## Glycine max GrpE protein homolog (LOC100812682)

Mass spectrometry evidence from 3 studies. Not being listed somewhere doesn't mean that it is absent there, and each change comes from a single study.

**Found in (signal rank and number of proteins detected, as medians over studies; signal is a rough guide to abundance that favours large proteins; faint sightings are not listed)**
- radicle [no. 810 of 3100 (1 study)]
- root [no. 2400 of 5500 (1 study)]
- leaf [no. 4900 of 7200 (1 study)]